## Caenorhabditis elegans CELE_Y55F3BR.1 (ATP-dependent RNA helicase DDX1)

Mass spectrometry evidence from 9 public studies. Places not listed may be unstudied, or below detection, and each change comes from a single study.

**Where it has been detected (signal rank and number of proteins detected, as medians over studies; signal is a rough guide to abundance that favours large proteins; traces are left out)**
young adult | rank 3200 of 5400 (1 study)
whole animal | rank 3300 of 5500 (2 studies, 2800 to 3800)
whole organism | rank 3300 of 5300 (1 study)
whole body | rank 3500 of 5200 (2 studies, 3400 to 3600)

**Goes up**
insoluble fraction of lysate from non-synchronized hsp-17 deletion Caenorhabditis elegans heated at 37 °C | added Hsp16.2 vs no added chaperone | quantified only in plus Hsp16.2 (n=4)
whole adult C. elegans worms | day 5 vs day 1 of adulthood, wild type | 3.9× (n=4)
whole adult C. elegans worms | day 15 vs day 1 of adulthood, wild type | 5.1× (n=4)
whole adult Caenorhabditis elegans worms fed E. coli HT115 | adult day 12 vs adult day 2, both control RNAi | 1.8× (n=5)

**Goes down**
soluble fraction of lysate from non-synchronized hsp-17 deletion Caenorhabditis elegans heated at 37 °C | added Sip1 vs no added chaperone | 1.5× (n=4)
whole adult C. elegans worms | daf-2(e1370) vs wild type, both at day 15 of adulthood | quantified only in WT day 15 (n=4)